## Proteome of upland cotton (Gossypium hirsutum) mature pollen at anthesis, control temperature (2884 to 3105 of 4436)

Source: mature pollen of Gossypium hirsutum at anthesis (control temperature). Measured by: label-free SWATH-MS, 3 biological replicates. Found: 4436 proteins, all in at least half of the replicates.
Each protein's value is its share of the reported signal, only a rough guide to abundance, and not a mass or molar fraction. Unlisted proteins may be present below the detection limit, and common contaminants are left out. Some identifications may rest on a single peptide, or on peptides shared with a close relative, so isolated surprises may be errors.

| rank | id | accession | name | amount (ppm) |
| --- | --- | --- | --- | --- |
| 2884 | LOC107958018 | D2D321 | Heat shock cognate 70 kDa protein 2 | 10 |
| 2885 | LOC107928223 | A0A1U8LN63 | Probable cytosolic iron-sulfur protein assembly protein CIAO1 homolog | 10 |
| 2886 | LOC107913264 | A0A1U8K442 | Subtilisin-like protease SBT1.7 | 10 |
| 2887 | LOC107913078 | A0A1U8K397 | ATPase family AAA domain-containing protein 3C | 10 |
| 2888 | LOC107945997 | A0A1U8N9L4 | Probable glutamyl endopeptidase, chloroplastic | 10 |
| 2889 | LOC107909179 | A0A1U8JV22 | phosphoenolpyruvate carboxylase | 10 |
| 2890 | LOC107909316 | A0A1U8JPW0 | ferroxidase | 10 |
| 2891 | LOC107886278 | A0A1U8HQT1 | Ubiquitin-conjugating enzyme E2 variant 1A | 10 |
| 2892 | LOC107923369 | A0A1U8L7D0 | 60S acidic ribosomal protein P1 | 10 |
| 2893 | A0A1U8IWW2 | A0A1U8IWW2 |  | 10 |
| 2894 | LOC107924065 | A0A1U8L5D7 | DUF538 domain-containing protein | 10 |
| 2895 | A0A1U8MBJ6 | A0A1U8MBJ6 |  | 9.9 |
| 2896 | LOC107953413 | A0A1U8P1J2 | DUF7798 domain-containing protein | 9.9 |
| 2897 | LOC107937026 | A0A1U8MF81 | Small ribosomal subunit protein bS18c | 9.9 |
| 2898 | LOC107919778 | A0A1U8KQ88 | Elongation factor 2 | 9.9 |
| 2899 | A0A1U8NZ92 | A0A1U8NZ92 |  | 9.9 |
| 2900 | S4SGL9 | S4SGL9 |  | 9.9 |
| 2901 | LOC107931126 | A0A1U8LV47 | Peroxisome biogenesis protein 5 isoform X4 | 9.9 |
| 2902 | LOC107949222 | A0A1U8NKC4 | Ankyrin repeat domain-containing protein 2A | 9.9 |
| 2903 | A0A1U8IT88 | A0A1U8IT88 |  | 9.9 |
| 2904 | LOC107922802 | A0A1U8L1H0 | Protease Do-like 1, chloroplastic | 9.9 |
| 2905 | LOC107929129 | A0A1U8LMY9 | U4/U6 small nuclear ribonucleoprotein PRP4-like protein | 9.8 |
| 2906 | LOC107935404 | A0A1U8MD50 | Endoplasmic reticulum transmembrane protein | 9.8 |
| 2907 | LOC107933309 | A0A1U8M618 | WD-40 repeat-containing protein MSI1 | 9.8 |
| 2908 | LOC107936127 | A0A1U8MFD6 | Uncharacterized protein | 9.8 |
| 2909 | LOC107909194 | A0A1U8JV37 | Uncharacterized protein At2g34160 | 9.8 |
| 2910 | LOC107915840 | A0A1U8KIN6 | Uncharacterized protein isoform X1 | 9.8 |
| 2911 | LOC107914182 | A0A1U8K7K1 | Glyceraldehyde-3-phosphate dehydrogenase | 9.8 |
| 2912 | LOC107935028 | A0A1U8MBT0 | O-acyltransferase WSD1 | 9.8 |
| 2913 | LOC107891143 | A0A1U8I522 | Cell division cycle protein 48 homolog | 9.8 |
| 2914 | LOC107950566 | A0A1U8NQ24 | LOW QUALITY PROTEIN: protein EXPORTIN 1A | 9.8 |
| 2915 | LOC107951349 | A0A1U8NS97 | Trafficking protein particle complex subunit 2 | 9.8 |
| 2916 | LOC107955241 | A0A1U8P5F9 | 60S ribosomal protein L13a-4 | 9.8 |
| 2917 | LOC107945584 | A0A1U8NBE0 | Eukaryotic translation initiation factor 4G isoform X2 | 9.8 |
| 2918 | LOC107960000 | A0A1U8PN77 | Clathrin light chain | 9.7 |
| 2919 | LOC107898581 | A0A1U8IN71 | Annexin | 9.7 |
| 2920 | LOC107957217 | A0A1U8PAI3 | Protein CROWDED NUCLEI 1 | 9.7 |
| 2921 | A0A1U8NPE7 | A0A1U8NPE7 |  | 9.7 |
| 2922 | LOC107948717 | A0A1U8NIY3 | UBP1-associated protein 2C | 9.7 |
| 2923 | A0A1U8NVX0 | A0A1U8NVX0 |  | 9.7 |
| 2924 | LOC107906781 | A0A1U8JGG3 | Coatomer subunit beta | 9.7 |
| 2925 | LOC107923925 | A0A1U8L4R5 | Pentatricopeptide repeat-containing protein At3g49240, mitochondrial | 9.7 |
| 2926 | LOC107922927 | A0A1U8L1T0 | Monothiol glutaredoxin-S14, chloroplastic | 9.6 |
| 2927 | LOC107905259 | A0A1U8JAM5 | P-type Ca(2+) transporter | 9.6 |
| 2928 | LOC107927132 | A0A1U8LGE5 | Mitochondrial dicarboxylate/tricarboxylate transporter DTC | 9.6 |
| 2929 | CBP1 | C1K5C9 | Chlorophyll a-b binding protein, chloroplastic | 9.6 |
| 2930 | LOC107937575 | A0A1U8MGM5 | Methyltransferase | 9.6 |
| 2931 | LOC107914945 | A0A1U8KFM5 | Haloacid dehalogenase-like hydrolase domain-containing protein At2g33255 isoform X2 | 9.6 |
| 2932 | LOC107888492 | A0A1U8HVY6 | NADPH-dependent aldehyde reductase-like protein, chloroplastic | 9.6 |
| 2933 | LOC107963738 | A0A1U8PZG6 | Protein phosphatase 1 regulatory inhibitor subunit PPP1R8 homolog isoform X4 | 9.6 |
| 2934 | LOC107935841 | A0A1U8MEE4 | Glyceraldehyde-3-phosphate dehydrogenase | 9.6 |
| 2935 | A0A1U8I727 | A0A1U8I727 |  | 9.6 |
| 2936 | LOC107948914 | A0A1U8NJ64 | NADPH-dependent aldo-keto reductase, chloroplastic | 9.6 |
| 2937 | LOC107893611 | A0A1U8I7H6 | Cinnamoyl-CoA reductase 1 isoform X2 | 9.6 |
| 2938 | LOC107895276 | A0A1U8II52 | Thioredoxin | 9.6 |
| 2939 | LOC107889027 | A0A1U8HXY9 | Perakine reductase isoform X1 | 9.6 |
| 2940 | LOC107959976 | A0A1U8PKE8 | UBX domain-containing protein | 9.6 |
| 2941 | LOC107952892 | A0A1U8NZR7 | Uncharacterized protein At1g03900 | 9.6 |
| 2942 | A0A1U8HQF7 | A0A1U8HQF7 |  | 9.6 |
| 2943 | LOC107913328 | A0A1U8K4D1 | UTP--glucose-1-phosphate uridylyltransferase | 9.6 |
| 2944 | LOC107910298 | A0A1U8JZ69 | Localized to the inner membrane of the chloroplast-like | 9.5 |
| 2945 | LOC107929168 | A0A1U8LN41 | 3-isopropylmalate dehydratase large subunit, chloroplastic | 9.5 |
| 2946 | LOC107959735 | A0A1U8PMC0 | DEAD-box ATP-dependent RNA helicase 53, mitochondrial | 9.5 |
| 2947 | LOC107948762 | A0A1U8NLI3 | non-specific serine/threonine protein kinase | 9.5 |
| 2948 | LOC107893151 | A0A1U8I5P7 | 5-methyltetrahydropteroyltriglutamate--homocysteine S-methyltransferase | 9.5 |
| 2949 | LOC107914346 | A0A1U8KDJ0 | 50S ribosomal protein L7/L12 | 9.5 |
| 2950 | LOC107963408 | A0A1U8PW96 | DUF3444 domain-containing protein | 9.5 |
| 2951 | LOC107904667 | A0A1U8J8D1 | Eukaryotic peptide chain release factor GTP-binding subunit ERF3A isoform X1 | 9.5 |
| 2952 | LOC107917799 | A0A1U8KJ90 | Polyadenylate-binding protein RBP45C | 9.5 |
| 2953 | LOC107945657 | A0A1U8N7Z9 | acetyl-CoA carboxytransferase | 9.4 |
| 2954 | LOC107943968 | A0A1U8N2L0 | 60S acidic ribosomal protein P0 | 9.4 |
| 2955 | LOC107908840 | A0A1U8JMV1 | Large ribosomal subunit protein uL1c | 9.4 |
| 2956 | LOC107936091 | A0A1U8MBL2 | Huntingtin-interacting protein K | 9.4 |
| 2957 | LOC107925529 | A0A1U8LAV8 | Secoisolariciresinol dehydrogenase | 9.4 |
| 2958 | A0A1U8PR20 | A0A1U8PR20 |  | 9.4 |
| 2959 | LOC107950468 | A0A1U8NS78 | non-specific serine/threonine protein kinase | 9.4 |
| 2960 | LOC107943485 | A0A1U8N4G2 | Uncharacterized protein At5g39570 | 9.4 |
| 2961 | LOC107936241 | A0A1U8MFT2 | Malate dehydrogenase | 9.4 |
| 2962 | LOC107961354 | A0A1U8PRV4 | Adenylate kinase isoenzyme 6 homolog | 9.4 |
| 2963 | LOC107910614 | A0A1U8JUU1 | Chaperone protein DnaJ isoform X1 | 9.4 |
| 2964 | LOC107912817 | A0A1U8K297 | Ferredoxin--NADP reductase, chloroplastic | 9.4 |
| 2965 | LOC107906393 | A0A1U8JJL6 | Uncharacterized protein isoform X1 | 9.4 |
| 2966 | EF1A2 | Q3LUM5 | Elongation factor 1-alpha | 9.4 |
| 2967 | LOC107935704 | A0A1U8MAQ1 | DNA sliding clamp PCNA | 9.4 |
| 2968 | A0A1U8MWW2 | A0A1U8MWW2 |  | 9.4 |
| 2969 | LOC107889001 | A0A1U8HS13 | Epoxide hydrolase A | 9.4 |
| 2970 | LOC107916418 | A0A1U8KKE7 | Subtilisin-like protease SBT1.4 | 9.4 |
| 2971 | LOC107919430 | A0A1U8KPI0 | Dynamin-related protein 3A | 9.3 |
| 2972 | A0A1U8MK13 | A0A1U8MK13 |  | 9.3 |
| 2973 | LOC107900061 | A0A1U8P8A8 | H(+)-transporting two-sector ATPase | 9.3 |
| 2974 | LOC107930866 | A0A1U8LXX2 | 3-hydroxyisobutyryl-CoA hydrolase | 9.3 |
| 2975 | LOC107961618 | A0A1U8PSB0 | Flowering time control protein FPA | 9.3 |
| 2976 | LOC107891864 | A0A1U8I206 | type I protein arginine methyltransferase | 9.3 |
| 2977 | LOC107941535 | A0A1U8MYA2 | Polyadenylate-binding protein | 9.3 |
| 2978 | LOC107941083 | A0A1U8MTD4 | Glyoxylate/hydroxypyruvate/pyruvate reductase 2KGR | 9.3 |
| 2979 | A0A1U8K6G8 | A0A1U8K6G8 |  | 9.3 |
| 2980 | LOC107886328 | A0A1U8HHY7 | Probable methyltransferase At1g27930 | 9.3 |
| 2981 | LOC107959632 | A0A1U8PLY1 | DEAD-box ATP-dependent RNA helicase 53, mitochondrial | 9.3 |
| 2982 | LOC107954596 | A0A1U8P399 | Elongation factor G, mitochondrial | 9.3 |
| 2983 | LOC107913117 | A0A1U8K3M1 | 33 kDa subunit of oxygen evolving system of photosystem II | 9.2 |
| 2984 | LOC107946256 | A0A1U8NAH2 | ALBINO3-like protein 1, chloroplastic | 9.2 |
| 2985 | LOC107907472 | A0A1U8JPX9 | LOW QUALITY PROTEIN: ADP-ribosylation factor 1 | 9.2 |
| 2986 | LOC107888328 | A0A1U8HVB9 | Importin subunit alpha | 9.2 |
| 2987 | LOC107894834 | A0A1U8IBP2 | Probable aldo-keto reductase 1 | 9.2 |
| 2988 | LOC107959237 | A0A1U8PHN8 | Structural maintenance of chromosomes protein | 9.2 |
| 2989 | LOC107904999 | A0A1U8J9N9 | Prolyl-tRNA synthetase associated domain-containing protein 1 | 9.2 |
| 2990 | TPS5 | A0A0A7DNH6 | (+)-delta-cadinene synthase | 9.2 |
| 2991 | LOC107928811 | A0A1U8LLT6 | Photosystem II repair protein PSB27-H1, chloroplastic | 9.2 |
| 2992 | LOC107924061 | A0A1U8L9J7 | Cathepsin B-like protease 3 isoform X2 | 9.2 |
| 2993 | LOC107921975 | A0A1U8KXV5 | non-reducing end alpha-L-arabinofuranosidase | 9.2 |
| 2994 | LOC107927812 | A0A1U8LML9 | Transferase At1g60990, chloroplastic | 9.1 |
| 2995 | LOC107951102 | A0A1U8NRB0 | DNA repair RAD52-like protein 1, mitochondrial | 9.1 |
| 2996 | A0A1U8P6Z6 | A0A1U8P6Z6 |  | 9.1 |
| 2997 | LOC107958670 | A0A1U8PFR3 | 40S ribosomal protein S27 | 9.1 |
| 2998 | LOC107897699 | A0A1U8IS21 | Cell division cycle protein 48 homolog | 9.1 |
| 2999 | LOC107909706 | A0A1U8JRD1 | Plant intracellular Ras-group-related LRR protein 3 | 9.1 |
| 3000 | LOC107903724 | A0A1U8J4X7 | Protein DJ-1 homolog B | 9.1 |
| 3001 | LOC107912169 | A0A1U8JZQ4 | Glycerol-3-phosphate acyltransferase, chloroplastic | 9.1 |
| 3002 | LOC107959626 | A0A1U8PLK0 | Vacuolar protein sorting-associated protein 20 homolog 1 | 9.1 |
| 3003 | LOC107944192 | A0A1U8N6M4 | Phospholipid:diacylglycerol acyltransferase 1 | 9.1 |
| 3004 | LOC107951248 | A0A1U8NS93 | LYR motif-containing protein 4 | 9.1 |
| 3005 | A0A1U8MBL0 | A0A1U8MBL0 |  | 9.1 |
| 3006 | LOC107906455 | A0A1U8JF68 | Pre-mRNA-processing-splicing factor 8A | 9.1 |
| 3007 | LOC107913961 | A0A1U8K6Q7 | Large ribosomal subunit protein uL18c | 9.1 |
| 3008 | LOC107959340 | A0A1U8PKY8 | 40S ribosomal protein S26 | 9.1 |
| 3009 | LOC107922521 | A0A1U8L4R3 | Ribonuclease P protein subunit p25-like protein isoform X1 | 9.1 |
| 3010 | LOC107929849 | A0A1U8LQJ7 | WD repeat-containing protein VIP3 | 9.1 |
| 3011 | LOC121202806 | A0A1U8JB18 | 14-3-3-like protein D isoform X1 | 9 |
| 3012 | LOC107889325 | A0A1U8I0K4 | phosphoribosylaminoimidazole carboxylase | 9 |
| 3013 | LOC107951796 | A0A1U8NWS7 | HIV Tat-specific factor 1 homolog isoform X3 | 9 |
| 3014 | LOC107937731 | A0A1U8MKQ8 | WD-40 repeat-containing protein MSI4 | 9 |
| 3015 | A0A1U8JW26 | A0A1U8JW26 |  | 9 |
| 3016 | LOC107924518 | A0A1U8L7B2 | Small glutamine-rich tetratricopeptide repeat-containing protein | 9 |
| 3017 | LOC107914678 | A0A1U8KDY8 | Signal peptide peptidase-like 5 isoform X3 | 9 |
| 3018 | A0A1U8IYL7 | A0A1U8IYL7 |  | 9 |
| 3019 | LOC107952099 | A0A1U8NV58 | Probable bifunctional methylthioribulose-1-phosphate dehydratase/enolase-phosphatase E1 | 9 |
| 3020 | LOC107945172 | A0A1U8N5Z4 | PB1 domain-containing protein | 8.9 |
| 3021 | LOC107946332 | A0A1U8NDN8 | Sigma intracellular receptor 2 | 8.9 |
| 3022 | LOC107918029 | A0A1U8KKF9 | Protein ESSENTIAL FOR POTEXVIRUS ACCUMULATION 1 isoform X1 | 8.9 |
| 3023 | LOC107946459 | A0A1U8NEK1 | Protein decapping 5 isoform X2 | 8.9 |
| 3024 | LOC107897388 | A0A1U8IJJ0 | Protein FLX-like 3 | 8.9 |
| 3025 | TMT | Q1PBH5 | Gamma-tocopherol methyltransferase | 8.9 |
| 3026 | LOC107928354 | A0A1U8LKB2 | LOW QUALITY PROTEIN: alcohol dehydrogenase-like 6 | 8.9 |
| 3027 | LOC107890651 | A0A1U8HXC0 | transaldolase | 8.9 |
| 3028 | LOC107946107 | A0A1U8N9M7 | ATP-dependent Clp protease proteolytic subunit | 8.9 |
| 3029 | LOC107898797 | A0A1U8INX8 | Probable beta-D-xylosidase 5 | 8.8 |
| 3030 | LOC107894720 | A0A1U8IB80 | Cysteine synthase | 8.8 |
| 3031 | LOC107917889 | A0A1U8KPX1 | Probable 2,3-bisphosphoglycerate-independent phosphoglycerate mutase | 8.8 |
| 3032 | LOC107950662 | A0A1U8NPX2 | Protein ROOT HAIR DEFECTIVE 3 homolog | 8.8 |
| 3033 | LOC107935131 | A0A1U8MC90 | Uncharacterized protein isoform X1 | 8.8 |
| 3034 | LOC107890785 | A0A1U8HXR8 | Molybdate-anion transporter | 8.8 |
| 3035 | LOC107893437 | A0A1U8I6Q5 | Leucine aminopeptidase 1 | 8.8 |
| 3036 | LOC107925904 | A0A1U8LC00 | Phosphopantothenate--cysteine ligase 2 | 8.8 |
| 3037 | LOC107927630 | A0A1U8LI77 | Glutathione S-transferase | 8.8 |
| 3038 | A0A1U8MLN3 | A0A1U8MLN3 |  | 8.8 |
| 3039 | LOC107893548 | A0A1U8ICN3 | Isocitrate dehydrogenase [NADP] | 8.7 |
| 3040 | LOC107917823 | A0A1U8KJL6 | BAHD acyltransferase DCR isoform X1 | 8.7 |
| 3041 | LOC107941846 | A0A1U8MZG6 | Protein phosphatase inhibitor 2 isoform X1 | 8.7 |
| 3042 | LOC107931704 | A0A1U8LX80 | Multiple organellar RNA editing factor 1, mitochondrial | 8.7 |
| 3043 | Mn-SOD | O81233 | Superoxide dismutase | 8.7 |
| 3044 | LOC107947269 | A0A1U8NEB3 | Plastid division protein PDV1 | 8.7 |
| 3045 | LOC107888376 | A0A1U8HVH9 | Replication protein A 32 kDa subunit A isoform X2 | 8.7 |
| 3046 | A0A1U8JIK3 | A0A1U8JIK3 |  | 8.7 |
| 3047 | LOC107911924 | A0A1U8JYQ2 | Cytochrome P450 704C1 | 8.7 |
| 3048 | LOC107957236 | A0A1U8PD34 | peptidylprolyl isomerase | 8.7 |
| 3049 | LOC107948185 | A0A1U8NGG9 | Rhodanese-like domain-containing protein 4, chloroplastic | 8.7 |
| 3050 | LOC107888871 | A0A1U8HXE1 | Stem-specific protein TSJT1 | 8.7 |
| 3051 | atp8 | S4SKS7 | H(+)-transporting two-sector ATPase | 8.6 |
| 3052 | LOC107920031 | A0A1U8KW72 | RING-type E3 ubiquitin transferase | 8.6 |
| 3053 | A0A1U8M0H2 | A0A1U8M0H2 |  | 8.6 |
| 3054 | LOC107905901 | A0A1U8JHN8 | Probable carboxylesterase SOBER1-like | 8.6 |
| 3055 | LOC107943502 | A0A1U8N109 | La-related protein 1C | 8.6 |
| 3056 | LOC107910051 | A0A1U8JWZ0 | Outer mitochondrial transmembrane helix translocase isoform X3 | 8.6 |
| 3057 | LOC107927512 | A0A1U8LKV7 | hydroxyacylglutathione hydrolase | 8.6 |
| 3058 | A0A1U8JTI4 | A0A1U8JTI4 |  | 8.6 |
| 3059 | A0A1U8NCE4 | A0A1U8NCE4 |  | 8.6 |
| 3060 | LOC107961912 | A0A1U8PT85 | F-actin-capping protein subunit alpha | 8.6 |
| 3061 | LOC107946662 | A0A1U8NC17 | Protein IWS1 homolog 1 | 8.6 |
| 3062 | A0A1U8LYC7 | A0A1U8LYC7 |  | 8.6 |
| 3063 | LOC107928005 | A0A1U8LMF2 | 26S proteasome regulatory subunit RPN10 | 8.6 |
| 3064 | A0A1U8NK81 | A0A1U8NK81 |  | 8.6 |
| 3065 | LOC107938788 | A0A1U8ML11 | Histone H2A | 8.6 |
| 3066 | LOC107929448 | A0A1U8LP98 | Conserved oligomeric Golgi complex subunit 6 | 8.6 |
| 3067 | LOC107946517 | A0A1U8NEZ9 | Glycine-rich RNA-binding protein RZ1A | 8.6 |
| 3068 | LOC107949050 | A0A1U8NJQ7 | Outer envelope protein 61 | 8.5 |
| 3069 | A0A1U8NVE7 | A0A1U8NVE7 |  | 8.5 |
| 3070 | LOC107950314 | A0A1U8NNP8 | Enoyl-[acyl-carrier-protein] reductase, mitochondrial | 8.5 |
| 3071 | A0A1U8LZ20 | A0A1U8LZ20 |  | 8.5 |
| 3072 | LOC107949107 | A0A1U8NJY1 | Small nuclear ribonucleoprotein Sm D1 | 8.5 |
| 3073 | LOC107909237 | A0A1U8JPK8 | plastoquinol--plastocyanin reductase | 8.5 |
| 3074 | LOC107950386 | A0A1U8NRM6 | Apoptotic chromatin condensation inducer in the nucleus-like | 8.5 |
| 3075 | LOC107891107 | A0A1U8I685 | Interactor of constitutive active ROPs 2, chloroplastic isoform X1 | 8.5 |
| 3076 | LOC107912512 | A0A1U8K114 | FAD-dependent oxidoreductase domain-containing protein 1 | 8.5 |
| 3077 | LOC107940144 | A0A1U8MQD7 | Lachrymatory-factor synthase | 8.5 |
| 3078 | LOC107898883 | A0A1U8IU48 | Serine/threonine-protein phosphatase | 8.5 |
| 3079 | LOC107924399 | A0A1U8LB04 | Vacuolar protein sorting-associated protein 35 | 8.5 |
| 3080 | A0A1U8K3B9 | A0A1U8K3B9 |  | 8.5 |
| 3081 | psaA | H9LIB5 | Photosystem I P700 chlorophyll a apoprotein A1 | 8.5 |
| 3082 | LOC107945525 | A0A1U8N7I7 | PLAT domain-containing protein 3 isoform X1 | 8.5 |
| 3083 | LOC107960930 | A0A1U8PQZ1 | Peroxisomal and mitochondrial division factor 1 | 8.5 |
| 3084 | LOC107938295 | A0A1U8MMZ1 | Dynein beta chain, ciliary-like | 8.5 |
| 3085 | LOC107950756 | A0A1U8NQD8 | Ras-related protein RABH1b | 8.5 |
| 3086 | LOC107912776 | A0A1U8K243 | Uncharacterized protein | 8.4 |
| 3087 | LOC107920656 | A0A1U8KTZ9 | Branched-chain-amino-acid aminotransferase-like protein 1 | 8.4 |
| 3088 | LOC107958148 | A0A1U8PDQ3 | Cysteine proteinase RD21A | 8.4 |
| 3089 | LOC107904366 | A0A1U8J776 | NifU-like protein 4, mitochondrial | 8.4 |
| 3090 | LOC107946200 | A0A1U8ND89 | Protein MICRORCHIDIA 7 | 8.4 |
| 3091 | LOC107926887 | A0A1U8LFG6 | Nodal modulator 1 | 8.4 |
| 3092 | A0A1U8KSA8 | A0A1U8KSA8 |  | 8.4 |
| 3093 | LOC107951863 | A0A1U8NWQ5 | Ubiquitin carboxyl-terminal hydrolase | 8.4 |
| 3094 | LOC107936255 | A0A1U8MC77 | Pre-mRNA-splicing factor SLU7 | 8.4 |
| 3095 | LOC107944738 | A0A1U8N528 | cysteine desulfurase | 8.4 |
| 3096 | A0A1U8M2Z4 | A0A1U8M2Z4 |  | 8.3 |
| 3097 | LOC107890682 | A0A1U8HXH0 | Plant UBX domain-containing protein 8 | 8.3 |
| 3098 | LOC107914049 | A0A1U8KBB5 | Ran-binding protein M homolog | 8.3 |
| 3099 | LOC107957498 | A0A1U8PDZ4 | Patellin-3 | 8.3 |
| 3100 | LOC107927608 | A0A1U8LLZ5 | Copper transport protein ATX1 | 8.3 |
| 3101 | LOC107917792 | A0A1U8KJH0 | Polyubiquitin | 8.3 |
| 3102 | A0A1U8MJH6 | A0A1U8MJH6 |  | 8.3 |
| 3103 | LOC107951282 | A0A1U8NSD7 | Uncharacterized protein isoform X1 | 8.3 |
| 3104 | LOC107920416 | A0A1U8KXT7 | Isocitrate dehydrogenase [NADP] | 8.2 |
| 3105 | LOC107904578 | A0A1U8J816 | UBA domain-containing protein | 8.2 |